# Bos taurus Stromal interaction molecule 1 (STIM1)

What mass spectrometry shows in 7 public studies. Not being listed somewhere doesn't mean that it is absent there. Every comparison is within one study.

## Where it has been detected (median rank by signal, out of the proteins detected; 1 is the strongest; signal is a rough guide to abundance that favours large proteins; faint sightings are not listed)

* granulosa cells	no. 310 of 4100 (1 study)
* arcuate nucleus	no. 1300 of 4300 (1 study)
* testis	no. 1300 of 4400 (1 study)
* peripheral blood lymphocytes	no. 960 of 1900 (1 study)
* MDBK cells (Bos taurus with Caprine alphaherpesvirus 1)	no. 1200 of 3100 (1 study)
* MDBK cells	no. 1300 of 3100 (1 study)
* anterior pituitary	no. 1500 of 3800 (1 study)
* cumulus cells	no. 1400 of 2100 (1 study)